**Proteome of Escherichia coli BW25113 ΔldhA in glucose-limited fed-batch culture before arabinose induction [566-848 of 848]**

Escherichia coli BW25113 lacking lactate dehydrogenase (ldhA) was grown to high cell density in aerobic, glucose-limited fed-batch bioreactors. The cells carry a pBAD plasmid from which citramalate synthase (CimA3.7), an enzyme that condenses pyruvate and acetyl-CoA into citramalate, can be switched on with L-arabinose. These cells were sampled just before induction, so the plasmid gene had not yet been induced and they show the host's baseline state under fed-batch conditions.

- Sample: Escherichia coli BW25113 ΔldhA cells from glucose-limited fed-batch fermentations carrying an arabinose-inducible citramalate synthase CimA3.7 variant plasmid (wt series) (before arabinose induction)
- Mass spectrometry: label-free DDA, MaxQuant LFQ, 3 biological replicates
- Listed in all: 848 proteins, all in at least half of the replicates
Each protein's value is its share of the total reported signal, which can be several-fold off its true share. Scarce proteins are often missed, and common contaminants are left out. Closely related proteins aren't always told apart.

566. deaD [140 ppm]
567. folD [130 ppm]
568. cysM [130 ppm]
569. metC [130 ppm]
570. stpA [130 ppm]
571. lepB [130 ppm]
572. exbB [130 ppm]
573. yniA [130 ppm, seen in 2 of 3]
574. htpX [130 ppm, seen in 2 of 3]
575. znuC [130 ppm, seen in 2 of 3]
576. modF [130 ppm, seen in 2 of 3]
577. pncB [130 ppm]
578. yejK [130 ppm]
579. yebC [130 ppm, seen in 2 of 3]
580. rfbB [130 ppm, seen in 2 of 3]
581. ribE [120 ppm]
582. ispG [120 ppm]
583. argI [120 ppm]
584. ppnN [120 ppm]
585. greA [120 ppm]
586. nusG [120 ppm]
587. thrB [120 ppm, seen in 2 of 3]
588. wbbI [120 ppm]
589. proP [120 ppm]
590. galK [120 ppm]
591. pflA [120 ppm]
592. rodZ [120 ppm]
593. ugpB [120 ppm]
594. gshA [120 ppm, seen in 2 of 3]
595. dadX [120 ppm, seen in 2 of 3]
596. ybgI [120 ppm]
597. asnA [120 ppm]
598. aroB [120 ppm]
599. avtA [120 ppm]
600. bglX [110 ppm]
601. dctA [110 ppm, seen in 2 of 3]
602. corA [110 ppm, seen in 2 of 3]
603. ftsY [110 ppm]
604. mnmE [110 ppm, seen in 2 of 3]
605. murE [110 ppm, seen in 2 of 3]
606. hybC [110 ppm]
607. dksA [110 ppm, seen in 2 of 3]
608. yfhM [110 ppm]
609. rpmC [110 ppm, seen in 2 of 3]
610. wbbK [110 ppm]
611. lpxD [110 ppm]
612. parC [110 ppm]
613. ligA [110 ppm]
614. fur [110 ppm]
615. speB [110 ppm]
616. glnP [110 ppm, seen in 2 of 3]
617. ltaE [100 ppm, seen in 2 of 3]
618. pdeL [100 ppm]
619. nrdD [100 ppm, seen in 2 of 3]
620. folC [100 ppm]
621. rraA [100 ppm, seen in 2 of 3]
622. yceF [100 ppm, seen in 2 of 3]
623. argA [100 ppm, seen in 2 of 3]
624. trxA [100 ppm]
625. trhP [100 ppm]
626. rlmI [100 ppm, seen in 2 of 3]
627. mpl [100 ppm]
628. gshB [99 ppm, seen in 2 of 3]
629. sseA [99 ppm]
630. selB [99 ppm, seen in 2 of 3]
631. galE [98 ppm, seen in 2 of 3]
632. deoC [98 ppm]
633. thiB [98 ppm]
634. lptE [97 ppm, seen in 2 of 3]
635. surA [97 ppm]
636. hrpA [96 ppm]
637. parE [96 ppm]
638. alaC [96 ppm, seen in 2 of 3]
639. hflX [95 ppm]
640. lpoA [94 ppm]
641. nfuA [93 ppm]
642. ilvH [93 ppm, seen in 2 of 3]
643. metAS [93 ppm, seen in 2 of 3]
644. rcsD [92 ppm]
645. potA [92 ppm, seen in 2 of 3]
646. bfr [92 ppm]
647. uvrA [91 ppm]
648. relA [91 ppm, seen in 2 of 3]
649. cysE [91 ppm]
650. spoT [91 ppm]
651. glk [90 ppm, seen in 2 of 3]
652. cpdB [90 ppm]
653. aroF [90 ppm, seen in 2 of 3]
654. livK [90 ppm]
655. yoaB [89 ppm, seen in 2 of 3]
656. murC [88 ppm, seen in 2 of 3]
657. sohB [87 ppm, seen in 2 of 3]
658. lpxA [87 ppm]
659. malM [87 ppm]
660. yedD [87 ppm]
661. mlaA [86 ppm, seen in 2 of 3]
662. ubiD [85 ppm, seen in 2 of 3]
663. ushA [85 ppm]
664. secB [85 ppm, seen in 2 of 3]
665. raiA [84 ppm, seen in 2 of 3]
666. yajO [84 ppm, seen in 2 of 3]
667. yegP [83 ppm]
668. mtlD [83 ppm, seen in 2 of 3]
669. sbp [83 ppm]
670. ydcL [83 ppm, seen in 2 of 3]
671. fadH [82 ppm]
672. ygjR [82 ppm]
673. msbA [79 ppm, seen in 2 of 3]
674. mscS [79 ppm, seen in 2 of 3]
675. degQ [78 ppm]
676. yffS [78 ppm]
677. qmcA [77 ppm, seen in 2 of 3]
678. copA [77 ppm]
679. uxaC [76 ppm]
680. psd [76 ppm]
681. fadI [75 ppm, seen in 2 of 3]
682. proB [74 ppm, seen in 2 of 3]
683. yhhX [74 ppm]
684. damX [74 ppm]
685. zapG [73 ppm]
686. pfkB [73 ppm]
687. nlpD [73 ppm, seen in 2 of 3]
688. udk [73 ppm, seen in 2 of 3]
689. secF [72 ppm, seen in 2 of 3]
690. patZ [72 ppm]
691. ytfQ [72 ppm]
692. fkpA [72 ppm, seen in 2 of 3]
693. fmt [71 ppm]
694. gcd [71 ppm]
695. entE [70 ppm, seen in 2 of 3]
696. nuoI [70 ppm, seen in 2 of 3]
697. patD [69 ppm, seen in 2 of 3]
698. tyrR [69 ppm, seen in 2 of 3]
699. frmA [68 ppm, seen in 2 of 3]
700. ridA [68 ppm, seen in 2 of 3]
701. mrcB [68 ppm]
702. ycdX [68 ppm, seen in 2 of 3]
703. thiG [67 ppm]
704. murG [66 ppm]
705. luxS [66 ppm, seen in 2 of 3]
706. hisA [65 ppm]
707. lptF [65 ppm, seen in 2 of 3]
708. usg [65 ppm, seen in 2 of 3]
709. dppB [64 ppm, seen in 2 of 3]
710. rcsB [64 ppm, seen in 2 of 3]
711. pcnB [64 ppm, seen in 2 of 3]
712. dsbA [64 ppm, seen in 2 of 3]
713. frsA [63 ppm]
714. fklB [63 ppm, seen in 2 of 3]
715. rimP [63 ppm, seen in 2 of 3]
716. fadJ [63 ppm, seen in 2 of 3]
717. otsA [63 ppm, seen in 2 of 3]
718. def [62 ppm]
719. yeaD [62 ppm, seen in 2 of 3]
720. ydcS [62 ppm, seen in 2 of 3]
721. trmJ [62 ppm, seen in 2 of 3]
722. ftsA [62 ppm, seen in 2 of 3]
723. uvrB [62 ppm, seen in 2 of 3]
724. mdoD [61 ppm, seen in 2 of 3]
725. fepA [61 ppm]
726. yfcH [61 ppm]
727. rsgA [61 ppm, seen in 2 of 3]
728. yejM [61 ppm, seen in 2 of 3]
729. dapE [60 ppm, seen in 2 of 3]
730. ftsN [60 ppm]
731. mgsA [60 ppm, seen in 2 of 3]
732. hsdM [60 ppm, seen in 2 of 3]
733. allR [60 ppm, seen in 2 of 3]
734. speG [59 ppm, seen in 2 of 3]
735. ppx [58 ppm, seen in 2 of 3]
736. yhjJ [58 ppm, seen in 2 of 3]
737. rlmL [57 ppm, seen in 2 of 3]
738. ilvA [57 ppm, seen in 2 of 3]
739. ddlA [56 ppm]
740. mglA [56 ppm]
741. ycbX [56 ppm, seen in 2 of 3]
742. rng [55 ppm]
743. mtnN [55 ppm, seen in 2 of 3]
744. potF [55 ppm, seen in 2 of 3]
745. mnmA [54 ppm, seen in 2 of 3]
746. yaeH [54 ppm, seen in 2 of 3]
747. yggL [53 ppm, seen in 2 of 3]
748. thiM [53 ppm, seen in 2 of 3]
749. rluC [53 ppm, seen in 2 of 3]
750. lpoB [53 ppm]
751. pyrD [53 ppm, seen in 2 of 3]
752. aroK [52 ppm, seen in 2 of 3]
753. mhpR [52 ppm, seen in 2 of 3]
754. menB [52 ppm, seen in 2 of 3]
755. queF [51 ppm, seen in 2 of 3]
756. yedP [51 ppm, seen in 2 of 3]
757. yicH [51 ppm, seen in 2 of 3]
758. nhaA [50 ppm, seen in 2 of 3]
759. yciT [50 ppm, seen in 2 of 3]
760. yhfA [49 ppm, seen in 2 of 3]
761. frdB [48 ppm, seen in 2 of 3]
762. glnE [48 ppm, seen in 2 of 3]
763. nagC [47 ppm, seen in 2 of 3]
764. tolQ [47 ppm, seen in 2 of 3]
765. mscK [47 ppm, seen in 2 of 3]
766. mppA [46 ppm, seen in 2 of 3]
767. rapZ [46 ppm, seen in 2 of 3]
768. uxuB [46 ppm]
769. ygiM [45 ppm, seen in 2 of 3]
770. hemX [44 ppm, seen in 2 of 3]
771. glnB [42 ppm, seen in 2 of 3]
772. menI [42 ppm, seen in 2 of 3]
773. murD [42 ppm, seen in 2 of 3]
774. rsmA [41 ppm, seen in 2 of 3]
775. purK [41 ppm, seen in 2 of 3]
776. hemY [41 ppm, seen in 2 of 3]
777. fruA [41 ppm]
778. yfgM [40 ppm]
779. rlpA [39 ppm, seen in 2 of 3]
780. ybdL [39 ppm, seen in 2 of 3]
781. seqA [38 ppm, seen in 2 of 3]
782. thiD [38 ppm, seen in 2 of 3]
783. glgX [37 ppm, seen in 2 of 3]
784. yjdM [36 ppm, seen in 2 of 3]
785. cydD [35 ppm, seen in 2 of 3]
786. tamA [35 ppm]
787. livF [35 ppm, seen in 2 of 3]
788. nagA [34 ppm, seen in 2 of 3]
789. ptsP [33 ppm, seen in 2 of 3]
790. argF [33 ppm, seen in 2 of 3]
791. oppB [33 ppm, seen in 2 of 3]
792. zapE [33 ppm, seen in 2 of 3]
793. rimO [32 ppm, seen in 2 of 3]
794. yeiP [32 ppm, seen in 2 of 3]
795. ybjD [32 ppm, seen in 2 of 3]
796. feoB [31 ppm, seen in 2 of 3]
797. iscU [31 ppm, seen in 2 of 3]
798. dapF [31 ppm, seen in 2 of 3]
799. hemC [31 ppm, seen in 2 of 3]
800. lexA [31 ppm]
801. serB [31 ppm, seen in 2 of 3]
802. dnaA [31 ppm, seen in 2 of 3]
803. oppF [30 ppm, seen in 2 of 3]
804. nagD [30 ppm, seen in 2 of 3]
805. tas [29 ppm, seen in 2 of 3]
806. ydhR [28 ppm, seen in 2 of 3]
807. engB [28 ppm, seen in 2 of 3]
808. modC [28 ppm, seen in 2 of 3]
809. proC [28 ppm, seen in 2 of 3]
810. rdgC [28 ppm, seen in 2 of 3]
811. gsiB [28 ppm, seen in 2 of 3]
812. rluD [27 ppm, seen in 2 of 3]
813. yhjG [27 ppm, seen in 2 of 3]
814. flgK [27 ppm, seen in 2 of 3]
815. ybbO [27 ppm, seen in 2 of 3]
816. ycjX [26 ppm, seen in 2 of 3]
817. nfsA [25 ppm, seen in 2 of 3]
818. mdaB [25 ppm, seen in 2 of 3]
819. corC [25 ppm, seen in 2 of 3]
820. yfaY [25 ppm, seen in 2 of 3]
821. rcsF [25 ppm, seen in 2 of 3]
822. tldD [25 ppm, seen in 2 of 3]
823. apt [25 ppm, seen in 2 of 3]
824. mutS [25 ppm, seen in 2 of 3]
825. glaH [24 ppm, seen in 2 of 3]
826. cirA [24 ppm, seen in 2 of 3]
827. glcF [23 ppm, seen in 2 of 3]
828. fucO [23 ppm, seen in 2 of 3]
829. mlc [23 ppm, seen in 2 of 3]
830. ribB [22 ppm, seen in 2 of 3]
831. nadR [22 ppm, seen in 2 of 3]
832. rpoS [21 ppm, seen in 2 of 3]
833. thiF [21 ppm, seen in 2 of 3]
834. rseP [21 ppm, seen in 2 of 3]
835. hexR [21 ppm, seen in 2 of 3]
836. dsbC [20 ppm, seen in 2 of 3]
837. ygiF [20 ppm, seen in 2 of 3]
838. gppA [19 ppm, seen in 2 of 3]
839. gmk [18 ppm, seen in 2 of 3]
840. cycA [17 ppm, seen in 2 of 3]
841. araF [14 ppm]
842. cmoB [13 ppm, seen in 2 of 3]
843. yjcE [13 ppm, seen in 2 of 3]
844. nanY [12 ppm, seen in 2 of 3]
845. yigI [12 ppm, seen in 2 of 3]
846. rspA [11 ppm, seen in 2 of 3]
847. nanA [11 ppm, seen in 2 of 3]
848. secE [9.4 ppm, seen in 2 of 3]